## Rattus norvegicus Ras homolog family member F, filopodia associated (Rhof)

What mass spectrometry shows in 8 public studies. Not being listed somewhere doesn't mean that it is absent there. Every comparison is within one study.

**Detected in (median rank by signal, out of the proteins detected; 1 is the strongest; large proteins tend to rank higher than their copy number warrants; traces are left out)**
• spinal cord | rank 1900 of 7100 (1 study)
• cerebral cortex | rank 1900 of 3900 (1 study)
• frontal cortex | rank 3700 of 6700 (1 study)
• neurointermediate lobe of pituitary | rank 4100 of 7300 (2 studies, 3900 to 4300)
• hippocampus | rank 5000 of 8500 (2 studies, 4700 to 5400)

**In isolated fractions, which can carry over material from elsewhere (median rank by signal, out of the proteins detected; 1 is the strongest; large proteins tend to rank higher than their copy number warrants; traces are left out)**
• brain, synaptic vesicles | rank 820 of 3200 (1 study)